# 5577490 (Uncharacterized protein), Aedes aegypti [A0A1S4FYC2]

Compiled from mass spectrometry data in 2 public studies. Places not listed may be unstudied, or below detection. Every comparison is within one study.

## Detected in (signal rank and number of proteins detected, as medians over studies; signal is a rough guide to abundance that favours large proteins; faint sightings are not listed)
• Aag-2 cells (Aedes aegypti with Chikungunya virus); no. 370 of 1300 (1 study)
• Aag-2 cells; no. 410 of 1400 (1 study)
• testis (Aedes aegypti with Wolbachia pipientis); no. 560 of 2400 (1 study)

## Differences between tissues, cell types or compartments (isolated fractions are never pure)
• Aedes aegypti; early embryo vs testis: 8.4-fold lower (n=3)